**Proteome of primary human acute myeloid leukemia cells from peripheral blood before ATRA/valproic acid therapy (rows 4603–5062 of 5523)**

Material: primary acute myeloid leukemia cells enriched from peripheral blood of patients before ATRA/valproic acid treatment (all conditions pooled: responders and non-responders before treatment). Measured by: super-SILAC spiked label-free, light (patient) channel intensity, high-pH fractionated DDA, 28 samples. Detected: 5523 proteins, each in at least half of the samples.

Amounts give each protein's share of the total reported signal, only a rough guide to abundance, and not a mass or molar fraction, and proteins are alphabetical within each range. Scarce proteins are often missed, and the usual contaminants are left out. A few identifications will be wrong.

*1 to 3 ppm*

| Gene | Protein |
| --- | --- |
| AAMP | Angio-associated migratory cell protein |
| ABCB8 | Mitochondrial potassium channel ATP-binding subunit |
| ADCY7 | Adenylate cyclase type 7 |
| AK6 | Adenylate kinase isoenzyme 6 |
| AKAP11 | A-kinase anchor protein 11 |
| AKT2 | RAC-beta serine/threonine-protein kinase |
| ALDH1A1 | Aldehyde dehydrogenase 1A1 |
| ALG10B/ALG10 | Dol-P-Glc:Glc(2)Man(9)GlcNAc(2)-PP-Dol alpha-1,2-glucosyltransferase |
| ALG9 | Alpha-1,2-mannosyltransferase ALG9 |
| AMFR | E3 ubiquitin-protein ligase AMFR |
| ANAPC4 | Anaphase-promoting complex subunit 4 |
| ANGEL2 | Protein angel homolog 2 |
| ANKRD22 | Ankyrin repeat domain-containing protein 22 |
| ANKRD54 | Ankyrin repeat domain-containing protein 54 |
| ANKZF1 | tRNA endonuclease ANKZF1 |
| AOAH | Acyloxyacyl hydrolase |
| AP5M1 | AP-5 complex subunit mu-1 |
| APTX | Aprataxin |
| ARFIP2 | Arfaptin-2 |
| ARHGAP18 | Rho GTPase-activating protein 18 |
| ARL6IP6 | ADP-ribosylation factor-like protein 6-interacting protein 6 |
| ATF7 | Cyclic AMP-dependent transcription factor ATF-7 |
| ATG4B | Cysteine protease ATG4B |
| B3GLCT | Beta-1,3-glucosyltransferase |
| BAD | Bcl2-associated agonist of cell death |
| BCL2L1 | Bcl-2-like protein 1 |
| BCL7B | B-cell CLL/lymphoma 7 protein family member B |
| BECN1 | Beclin-1 |
| BET1 | BET1 homolog |
| BRPF1 | Peregrin |
| BSDC1 | BSD domain-containing protein 1 |
| BUD13 | BUD13 homolog |
| C12orf57 | Protein C10 |
| C1D | Nuclear nucleic acid-binding protein C1D |
| C3orf38 | Uncharacterized protein C3orf38 |
| CAMLG | Guided entry of tail-anchored proteins factor CAMLG |
| CAPN7 | Calpain-7 |
| CARD6 | Caspase recruitment domain-containing protein 6 |
| CARD8 | Caspase recruitment domain-containing protein 8 |
| CASP2 | Caspase-2 |
| CASP4 | Caspase-4 |
| CASP8 | Caspase-8 |
| CBFA2T3 | Protein CBFA2T3 |
| CBLL1 | E3 ubiquitin-protein ligase Hakai |
| CBX8 | Chromobox protein homolog 8 |
| CC2D1B | Coiled-coil and C2 domain-containing protein 1B |
| CCDC134 | Coiled-coil domain-containing protein 134 |
| CCDC43 | Coiled-coil domain-containing protein 43 |
| CCDC88A | Girdin |
| CCDC90B | Coiled-coil domain-containing protein 90B, mitochondrial |
| CCNT1 | Cyclin-T1 |
| CCZ1/CCZ1B | Vacuolar fusion protein CCZ1 homolog |
| CD109 | CD109 antigen |
| CD151 | CD151 antigen |
| CD37 | Leukocyte antigen CD37 |
| CD46 | Membrane cofactor protein |
| CDC16 | Cell division cycle protein 16 homolog |
| CDC20 | Cell division cycle protein 20 homolog |
| CDC26 | Anaphase-promoting complex subunit CDC26 |
| CDK19/CDK8 | Cyclin-dependent kinase 19 |
| CDK3 | Cyclin-dependent kinase 3 |
| CDKAL1 | Threonylcarbamoyladenosine tRNA methylthiotransferase |
| CEBPG | CCAAT/enhancer-binding protein gamma |
| CEP164 | Centrosomal protein of 164 kDa |
| CETN3 | Centrin-3 |
| CFAP298 | Cilia- and flagella-associated protein 298 |
| CHAF1A | Chromatin assembly factor 1 subunit A |
| CHAF1B | Chromatin assembly factor 1 subunit B |
| CHCHD5 | Coiled-coil-helix-coiled-coil-helix domain-containing protein 5 |
| CHCHD6 | MICOS complex subunit MIC25 |
| CHML/CHM | Rab proteins geranylgeranyltransferase component A 2 |
| CHMP7 | Charged multivesicular body protein 7 |
| CHPF2 | Chondroitin sulfate glucuronyltransferase |
| CHST11 | Carbohydrate sulfotransferase 11 |
| CHUK | Inhibitor of nuclear factor kappa-B kinase subunit alpha |
| CHURC1 | Protein Churchill |
| CIP2A | Protein CIP2A |
| CKS1B | Cyclin-dependent kinases regulatory subunit 1 |
| CLASRP | CLK4-associating serine/arginine rich protein |
| CLEC2B | C-type lectin domain family 2 member B |
| CLN3 | Battenin |
| CLN5 | Bis(monoacylglycero)phosphate synthase CLN5 |
| CLTCL1 | Clathrin heavy chain 2 |
| COA4 | Cytochrome c oxidase assembly factor 4 homolog, mitochondrial |
| COG6 | Conserved oligomeric Golgi complex subunit 6 |
| COG7 | Conserved oligomeric Golgi complex subunit 7 |
| COG8 | Conserved oligomeric Golgi complex subunit 8 |
| COQ3 | Ubiquinone biosynthesis O-methyltransferase, mitochondrial |
| COX11 | Cytochrome c oxidase assembly protein COX11, mitochondrial |
| CRBN | Protein cereblon |
| CRK | Adapter molecule crk |
| CTPS2 | CTP synthase 2 |
| CYP2S1 | Cytochrome P450 2S1 |
| CYTH1 | Cytohesin-1 |
| DAAM1 | Disheveled-associated activator of morphogenesis 1 |
| DAP | Death-associated protein 1 |
| DCAF11 | DDB1- and CUL4-associated factor 11 |
| DCTN6 | Dynactin subunit 6 |
| DCUN1D5 | DCN1-like protein 5 |
| DDX31 | ATP-dependent DNA helicase DDX31 |
| DDX59 | Probable ATP-dependent RNA helicase DDX59 |
| DDX60L | Probable ATP-dependent RNA helicase DDX60-like |
| DGAT1 | Diacylglycerol O-acyltransferase 1 |
| DHPS | Deoxyhypusine synthase |
| DHX33 | ATP-dependent RNA helicase DHX33 |
| DHX40 | Probable ATP-dependent RNA helicase DHX40 |
| DNAJB6 | DnaJ homolog subfamily B member 6 |
| DNAJC21 | DnaJ homolog subfamily C member 21 |
| DPH2 | 2-(3-amino-3-carboxypropyl)histidine synthase subunit 2 |
| DYNLT3 | Dynein light chain Tctex-type 3 |
| EDEM3 | ER degradation-enhancing alpha-mannosidase-like protein 3 |
| EEF1A2 | Elongation factor 1-alpha 2 |
| EFCAB5 | EF-hand calcium-binding domain-containing protein 5 |
| EGLN1 | Egl nine homolog 1 |
| EMB | Embigin |
| EMC6 | ER membrane protein complex subunit 6 |
| ENDOG | Endonuclease G, mitochondrial |
| ENSA | Alpha-endosulfine |
| EPM2AIP1 | EPM2A-interacting protein 1 |
| EPPK1 | Epiplakin |
| ERG28 | Ergosterol biosynthetic protein 28 homolog |
| EXD2 | Exonuclease 3'-5' domain-containing protein 2 |
| F8A1 | 40-kDa huntingtin-associated protein |
| FAM120B | Constitutive coactivator of peroxisome proliferator-activated receptor gamma |
| FAM241A | Uncharacterized protein FAM241A |
| FAM76B | Protein FAM76B |
| FDX1 | Adrenodoxin, mitochondrial |
| FHIP2A | FHF complex subunit HOOK interacting protein 2A |
| FNBP4 | Formin-binding protein 4 |
| FOSL2 | Fos-related antigen 2 |
| FRY | Protein furry homolog |
| FSAF1 | 40S small subunit processome assembly factor 1 |
| FYN | Tyrosine-protein kinase Fyn |
| GAMT | Guanidinoacetate N-methyltransferase |
| GAS7 | Growth arrest-specific protein 7 |
| GEMIN2 | Gem-associated protein 2 |
| GLE1 | mRNA export factor GLE1 |
| GLIPR1 | Glioma pathogenesis-related protein 1 |
| GPALPP1 | GPALPP motifs-containing protein 1 |
| GPN1 | GPN-loop GTPase 1 |
| GPS2 | G protein pathway suppressor 2 |
| GSE1 | Genetic suppressor element 1 |
| GSK3A | Glycogen synthase kinase-3 alpha |
| GTF2H3 | General transcription factor IIH subunit 3 |
| HAAO | 3-hydroxyanthranilate 3,4-dioxygenase |
| HACL1 | 2-hydroxyacyl-CoA lyase 1 |
| HCFC2 | Host cell factor 2 |
| HELLS | Lymphoid-specific helicase |
| HEMGN | Hemogen |
| HGSNAT | Heparan-alpha-glucosaminide N-acetyltransferase |
| HIDE1 | Protein HIDE1 |
| HIRA | Protein HIRA |
| HLTF | Helicase-like transcription factor |
| HMGXB4 | HMG domain-containing protein 4 |
| HNMT | Histamine N-methyltransferase |
| HRG | Histidine-rich glycoprotein |
| HSCB | Iron-sulfur cluster co-chaperone protein HscB |
| HSDL1 | Inactive hydroxysteroid dehydrogenase-like protein 1 |
| HSH2D | Hematopoietic SH2 domain-containing protein |
| HUS1 | Checkpoint protein HUS1 |
| ICAM2 | Intercellular adhesion molecule 2 |
| IFT25 | Intraflagellar transport protein 25 homolog |
| IFT80/TRIM59 | Intraflagellar transport protein 80 homolog |
| IGF2BP1 | Insulin-like growth factor 2 mRNA-binding protein 1 |
| IGHG2 | Immunoglobulin heavy constant gamma 2 |
| IGHM | Immunoglobulin heavy constant mu |
| IGHV3-9/IGHV3-43D | Immunoglobulin heavy variable 3-9 |
| IL4I1 | L-amino-acid oxidase |
| IMPA2 | Inositol monophosphatase 2 |
| IMPACT | Protein IMPACT |
| INIP | SOSS complex subunit C |
| INPP1 | Inositol polyphosphate 1-phosphatase |
| INPP4A | Inositol polyphosphate-4-phosphatase type I A |
| INPP5K | Inositol polyphosphate 5-phosphatase K |
| INTS12 | Integrator complex subunit 12 |
| INTS15 | Integrator complex subunit 15 |
| IQSEC1 | IQ motif and SEC7 domain-containing protein 1 |
| IRF8 | Interferon regulatory factor 8 |
| IRGQ | Immunity-related GTPase family Q protein |
| ISG15 | Ubiquitin-like protein ISG15 |
| ISG20L2 | Interferon-stimulated 20 kDa exonuclease-like 2 |
| ITGB7 | Integrin beta-7 |
| JUNB | Transcription factor JunB |
| KAT5 | Histone acetyltransferase KAT5 |
| KCTD18 | BTB/POZ domain-containing protein KCTD18 |
| KDM2B | Lysine-specific demethylase 2B |
| KDM3A | Lysine-specific demethylase 3A |
| KDM4B | Lysine-specific demethylase 4B |
| KIAA1143 | Uncharacterized protein KIAA1143 |
| KIF11 | Kinesin-like protein KIF11 |
| KIF1B | Kinesin-like protein KIF1B |
| KIFBP | KIF-binding protein |
| KLHL22 | Kelch-like protein 22 |
| KYNU | Kynureninase |
| LENG8 | Leukocyte receptor cluster member 8 |
| LETMD1 | LETM1 domain-containing protein 1 |
| LGALS12 | Galectin-12 |
| LIMA1 | LIM domain and actin-binding protein 1 |
| LIN7C/LIN7A | Protein lin-7 homolog C |
| LPIN1 | Phosphatidate phosphatase LPIN1 |
| LTBP1 | Latent-transforming growth factor beta-binding protein 1 |
| LTN1 | E3 ubiquitin-protein ligase listerin |
| LUZP1 | Leucine zipper protein 1 |
| LYSMD2 | LysM and putative peptidoglycan-binding domain-containing protein 2 |
| MAEA | E3 ubiquitin-protein transferase MAEA |
| MAFK | Transcription factor MafK |
| MALSU1 | Mitochondrial assembly of ribosomal large subunit protein 1 |
| MAP1LC3B/MAP1LC3B2/MAP1LC3A | Microtubule-associated protein 1 light chain 3 beta |
| MAP2K4 | Dual specificity mitogen-activated protein kinase kinase 4 |
| MAP3K20 | Mitogen-activated protein kinase kinase kinase 20 |
| MAP4K1 | Mitogen-activated protein kinase kinase kinase kinase 1 |
| MAPKAP1 | Target of rapamycin complex 2 subunit MAPKAP1 |
| MDP1 | Magnesium-dependent phosphatase 1 |
| MED19 | Mediator of RNA polymerase II transcription subunit 19 |
| MED21 | Mediator of RNA polymerase II transcription subunit 21 |
| MED22 | Mediator of RNA polymerase II transcription subunit 22 |
| MED25 | Mediator of RNA polymerase II transcription subunit 25 |
| MEFV | Pyrin |
| MEST | Mesoderm-specific transcript homolog protein |
| METTL1 | tRNA (guanine-N(7)-)-methyltransferase |
| METTL9 | Protein-L-histidine N-pros-methyltransferase |
| MGA | MAX gene-associated protein |
| MGME1 | Mitochondrial genome maintenance exonuclease 1 |
| MIF4GD | MIF4G domain-containing protein |
| MIS12 | Protein MIS12 homolog |
| MITD1 | MIT domain-containing protein 1 |
| MKRN2 | E3 ubiquitin-protein ligase makorin-2 |
| MLH1 | DNA mismatch repair protein Mlh1 |
| MON2 | Protein MON2 homolog |
| MOSPD2 | Motile sperm domain-containing protein 2 |
| MPHOSPH6 | M-phase phosphoprotein 6 |
| MRPL51 | Large ribosomal subunit protein mL51 |
| MSMO1 | Methylsterol monooxygenase 1 |
| MT-CYB | Cytochrome b |
| MTFP1 | Mitochondrial fission process protein 1 |
| NAT1 | Arylamine N-acetyltransferase 1 |
| NCAPH2 | Condensin-2 complex subunit H2 |
| NDE1 | Nuclear distribution protein nudE homolog 1 |
| NDEL1 | Nuclear distribution protein nudE-like 1 |
| NDUFAF1 | Complex I intermediate-associated protein 30, mitochondrial |
| NDUFAF7 | Protein arginine methyltransferase NDUFAF7, mitochondrial |
| NFKB2 | Nuclear factor NF-kappa-B p100 subunit |
| NFKBIE | NF-kappa-B inhibitor epsilon |
| NINJ1 | Ninjurin-1 |
| NOB1 | RNA-binding protein NOB1 |
| NOL12 | Nucleolar protein 12 |
| NQO2 | Ribosyldihydronicotinamide dehydrogenase [quinone] |
| NRDE2 | Nuclear exosome regulator NRDE2 |
| NSA2 | Ribosome biogenesis protein NSA2 homolog |
| NSRP1 | Nuclear speckle splicing regulatory protein 1 |
| NT5C3A | Cytosolic 5'-nucleotidase 3A |
| NT5DC3 | 5'-nucleotidase domain-containing protein 3 |
| NUDCD3 | NudC domain-containing protein 3 |
| NUDT8 | Mitochondrial coenzyme A diphosphatase NUDT8 |
| NUF2 | Kinetochore protein Nuf2 |
| NUMBL | Numb-like protein |
| NXT1 | NTF2-related export protein 1 |
| OBSCN | Obscurin |
| ODF2 | Outer dense fiber protein 2 |
| OFD1 | Centriole and centriolar satellite protein OFD1 |
| ORMDL3 | ORM1-like protein 3 |
| OSBPL11 | Oxysterol-binding protein-related protein 11 |
| OSBPL1A | Oxysterol-binding protein-related protein 1 |
| OTULIN | Ubiquitin thioesterase otulin |
| OXR1 | Oxidation resistance protein 1 |
| PALS2 | Protein PALS2 |
| PAN2 | PAN2-PAN3 deadenylation complex catalytic subunit PAN2 |
| PANK4 | 4'-phosphopantetheine phosphatase |
| PARL | Presenilin-associated rhomboid-like protein, mitochondrial |
| PAXIP1 | PAX-interacting protein 1 |
| PDRG1 | p53 and DNA damage-regulated protein 1 |
| PDZD8 | PDZ domain-containing protein 8 |
| PFKM | ATP-dependent 6-phosphofructokinase, muscle type |
| PGM3 | Phosphoacetylglucosamine mutase |
| PHC3 | Polyhomeotic-like protein 3 |
| PHF10 | PHD finger protein 10 |
| PHF12 | PHD finger protein 12 |
| PHKA2 | Phosphorylase b kinase regulatory subunit alpha, liver isoform |
| PIEZO1 | Piezo-type mechanosensitive ion channel component 1 |
| PIGG | GPI ethanolamine phosphate transferase 2, catalytic subunit |
| PIGN | GPI ethanolamine phosphate transferase 1 |
| PIKFYVE | 1-phosphatidylinositol 3-phosphate 5-kinase |
| PIP4K2C | Phosphatidylinositol 5-phosphate 4-kinase type-2 gamma |
| PLCB3 | 1-phosphatidylinositol 4,5-bisphosphate phosphodiesterase beta-3 |
| PLEKHF2 | Pleckstrin homology domain-containing family F member 2 |
| PLEKHG3 | Pleckstrin homology domain-containing family G member 3 |
| PLXDC2 | Plexin domain-containing protein 2 |
| PLXNC1 | Plexin-C1 |
| POLE4 | DNA polymerase epsilon subunit 4 |
| POLG2 | DNA polymerase subunit gamma-2 |
| POLR3F | DNA-directed RNA polymerase III subunit RPC6 |
| POP4 | Ribonuclease P protein subunit p29 |
| PPP1R11 | E3 ubiquitin-protein ligase PPP1R11 |
| PPP1R2/PPP1R2B | Protein phosphatase inhibitor 2 |
| PPP2R5E | Serine/threonine-protein phosphatase 2A 56 kDa regulatory subunit epsilon isoform |
| PPP6R2 | Serine/threonine-protein phosphatase 6 regulatory subunit 2 |
| PRC1 | Protein regulator of cytokinesis 1 |
| PRIM1 | DNA primase small subunit |
| PRKCI | Protein kinase C iota type |
| PRMT6 | Protein arginine N-methyltransferase 6 |
| PRNP | Major prion protein |
| PRORP | Mitochondrial ribonuclease P catalytic subunit |
| PRPF39 | Pre-mRNA-processing factor 39 |
| PRRC2B | Protein PRRC2B |
| PSMG3 | Proteasome assembly chaperone 3 |
| PTDSS2 | Phosphatidylserine synthase 2 |
| PTGR1 | Prostaglandin reductase 1 |
| PTP4A2 | Protein tyrosine phosphatase type IVA 2 |
| PTPN18 | Tyrosine-protein phosphatase non-receptor type 18 |
| PTPN9 | Tyrosine-protein phosphatase non-receptor type 9 |
| PTPRA | Receptor-type tyrosine-protein phosphatase alpha |
| PTPRCAP | Protein tyrosine phosphatase receptor type C-associated protein |
| PYCR1 | Pyrroline-5-carboxylate reductase 1, mitochondrial |
| Q6ZSR9 | Uncharacterized protein FLJ45252 |
| QPCTL | Glutaminyl-peptide cyclotransferase-like protein |
| RAB29 | Ras-related protein Rab-7L1 |
| RABEP1 | Rab GTPase-binding effector protein 1 |
| RABGEF1 | Rab5 GDP/GTP exchange factor |
| RABGGTB | Geranylgeranyl transferase type-2 subunit beta |
| RAD18 | E3 ubiquitin-protein ligase RAD18 |
| RALGAPB | Ral GTPase-activating protein subunit beta |
| RAMAC | RNA guanine-N7 methyltransferase activating subunit |
| RANBP10 | Ran-binding protein 10 |
| RASA1 | Ras GTPase-activating protein 1 |
| RASA3 | Ras GTPase-activating protein 3 |
| RBM15B | Putative RNA-binding protein 15B |
| RBM38/RBM24 | RNA-binding protein 38 |
| RBM4B | RNA-binding protein 4B |
| REEP4 | Receptor expression-enhancing protein 4 |
| RGS14 | Regulator of G-protein signaling 14 |
| RHBDD1 | Rhomboid-related protein 4 |
| RHEX | Regulator of hemoglobinization and erythroid cell expansion protein |
| RHOC | Rho-related GTP-binding protein RhoC |
| RHOF | Rho-related GTP-binding protein RhoF |
| RIMOC1 | RAB7A-interacting MON1-CCZ1 complex subunit 1 |
| RIOX2 | Ribosomal oxygenase 2 |
| RIPK1 | Receptor-interacting serine/threonine-protein kinase 1 |
| RNASEL | 2-5A-dependent ribonuclease |
| RNF113A | E3 ubiquitin-protein ligase RNF113A |
| RNF139 | E3 ubiquitin-protein ligase RNF139 |
| RNPC3 | RNA-binding region-containing protein 3 |
| ROMO1 | Reactive oxygen species modulator 1 |
| RPL22L1 | Ribosomal protein eL22-like |
| RPP25L | Ribonuclease P protein subunit p25-like protein |
| RPS19BP1 | Active regulator of SIRT1 |
| RPS6KA5 | Ribosomal protein S6 kinase alpha-5 |
| RSBN1L | Lysine-specific demethylase RSBN1L |
| RXRB | Retinoic acid receptor RXR-beta |
| SAMD1 | Sterile alpha motif domain-containing protein 1 |
| SAMSN1 | SAM domain-containing protein SAMSN-1 |
| SCAF1 | Splicing factor, arginine/serine-rich 19 |
| SCO2 | Protein SCO2 homolog, mitochondrial |
| SCRN2 | Secernin-2 |
| SELENOO | Protein adenylyltransferase SelO, mitochondrial |
| SEPTIN5 | Septin-5 |
| SERPINC1 | Antithrombin-III |
| SETD2 | Histone-lysine N-methyltransferase SETD2 |
| SFXN5 | Sideroflexin-5 |
| SHC1 | SHC-transforming protein 1 |
| SHFL | Shiftless antiviral inhibitor of ribosomal frameshifting protein |
| SHPRH | E3 ubiquitin-protein ligase SHPRH |
| SIMC1 | SUMO-interacting motif-containing protein 1 |
| SIRPB1 | Signal-regulatory protein beta-1 |
| SLC15A4 | Solute carrier family 15 member 4 |
| SLC25A29 | Mitochondrial basic amino acids transporter |
| SLC29A3 | Equilibrative nucleoside transporter 3 |
| SLC30A9 | Proton-coupled zinc antiporter SLC30A9, mitochondrial |
| SLC37A4 | Glucose-6-phosphate exchanger SLC37A4 |
| SLC4A7 | Sodium bicarbonate cotransporter 3 |
| SLC66A3 | Solute carrier family 66 member 3 |
| SLC67A1 | Solute carrier family 67 member A1 |
| SLFN14 | Protein SLFN14 |
| SMAD4 | Mothers against decapentaplegic homolog 4 |
| SMARCAL1 | SWI/SNF-related matrix-associated actin-dependent regulator of chromatin subfamily A-like protein 1 |
| SMDT1 | Essential MCU regulator, mitochondrial |
| SNIP1 | Smad nuclear-interacting protein 1 |
| SNX17 | Sorting nexin-17 |
| SPAST | Spastin |
| SPC25 | Kinetochore protein Spc25 |
| SPG11 | Spatacsin |
| SPN | Leukosialin |
| STAM2 | Signal transducing adapter molecule 2 |
| STK39 | STE20/SPS1-related proline-alanine-rich protein kinase |
| STUB1 | E3 ubiquitin-protein ligase CHIP |
| SUPT3H | Transcription initiation protein SPT3 homolog |
| TAB1 | TGF-beta-activated kinase 1 and MAP3K7-binding protein 1 |
| TADA1 | Transcriptional adapter 1 |
| TADA3 | Transcriptional adapter 3 |
| TAF2 | Transcription initiation factor TFIID subunit 2 |
| TAF6L | TAF6-like RNA polymerase II p300/CBP-associated factor-associated factor 65 kDa subunit 6L |
| TAF7 | Transcription initiation factor TFIID subunit 7 |
| TAF8 | Transcription initiation factor TFIID subunit 8 |
| TARS3 | Threonine--tRNA ligase 2, cytoplasmic |
| TBC1D10B | TBC1 domain family member 10B |
| TBC1D23 | TBC1 domain family member 23 |
| TBCC | Tubulin-specific chaperone C |
| TCEAL1 | Transcription elongation factor A protein-like 1 |
| TEFM | Transcription elongation factor, mitochondrial |
| TFB2M | Dimethyladenosine transferase 2, mitochondrial |
| THADA | tRNA (32-2'-O)-methyltransferase regulator THADA |
| TIGAR | Fructose-2,6-bisphosphatase TIGAR |
| TJAP1 | Tight junction-associated protein 1 |
| TLK2 | Serine/threonine-protein kinase tousled-like 2 |
| TLR6 | Toll-like receptor 6 |
| TMEM38B | Trimeric intracellular cation channel type B |
| TMEM41A | Transmembrane protein 41A |
| TMEM41B | Transmembrane protein 41B |
| TMEM50A | Transmembrane protein 50A |
| TMEM68 | DGAT1/2-independent enzyme synthesizing storage lipids |
| TOP3A | DNA topoisomerase 3-alpha |
| TOR3A | Torsin-3A |
| TRAF6 | TNF receptor-associated factor 6 |
| TRAFD1 | TRAF-type zinc finger domain-containing protein 1 |
| TRAPPC10 | Trafficking protein particle complex subunit 10 |
| TRAPPC12 | Trafficking protein particle complex subunit 12 |
| TREX1 | Three-prime repair exonuclease 1 |
| TRIM14 | Tripartite motif-containing protein 14 |
| TRMT11 | tRNA (guanine(10)-N(2))-methyltransferase TRMT11 |
| TRPT1 | tRNA 2'-phosphotransferase 1 |
| TTC17 | Tetratricopeptide repeat protein 17 |
| TTC4 | Tetratricopeptide repeat protein 4 |
| TTYH3 | Protein tweety homolog 3 |
| TUT1 | Speckle targeted PIP5K1A-regulated poly(A) polymerase |
| TXNDC9 | Thioredoxin domain-containing protein 9 |
| UBAC1 | Ubiquitin-associated domain-containing protein 1 |
| UBAP1 | Ubiquitin-associated protein 1 |
| UBE2E3 | Ubiquitin-conjugating enzyme E2 E3 |
| UBE2Z | Ubiquitin-conjugating enzyme E2 Z |
| UBP1 | Upstream-binding protein 1 |
| UBR2 | E3 ubiquitin-protein ligase UBR2 |
| UCK2 | Uridine-cytidine kinase 2 |
| UNK | RING finger protein unkempt homolog |
| USP11 | Ubiquitin carboxyl-terminal hydrolase 11 |
| USP34 | Ubiquitin carboxyl-terminal hydrolase 34 |
| USP36 | Ubiquitin carboxyl-terminal hydrolase 36 |
| UVRAG | UV radiation resistance-associated gene protein |
| VAMP2 | Vesicle-associated membrane protein 2 |
| VMA22 | Vacuolar ATPase assembly protein VMA22 |
| VPS37A | Vacuolar protein sorting-associated protein 37A |
| VPS72 | Vacuolar protein sorting-associated protein 72 homolog |
| VPS8 | Vacuolar protein sorting-associated protein 8 homolog |
| WBP2 | WW domain-binding protein 2 |
| WDR4 | tRNA (guanine-N(7)-)-methyltransferase non-catalytic subunit WDR4 |
| WDR44 | WD repeat-containing protein 44 |
| XPNPEP3 | Xaa-Pro aminopeptidase 3 |
| XXYLT1 | Xyloside xylosyltransferase 1 |
| YEATS2 | YEATS domain-containing protein 2 |
| YIPF5 | Protein YIPF5 |
| ZBTB40 | Zinc finger and BTB domain-containing protein 40 |
| ZBTB7B | Zinc finger and BTB domain-containing protein 7B |
| ZCRB1 | Zinc finger CCHC-type and RNA-binding motif-containing protein 1 |
| ZFAND1 | AN1-type zinc finger protein 1 |
| ZFP36L2 | mRNA decay activator protein ZFP36L2 |
| ZNF143 | Zinc finger protein 143 |
| ZNF24 | Zinc finger protein 24 |
| ZNF280C | Zinc finger protein 280C |
| ZNF346 | Zinc finger protein 346 |
| ZNF451 | E3 SUMO-protein ligase ZNF451 |
| ZNF512B | Zinc finger protein 512B |
| ZNF579 | Zinc finger protein 579 |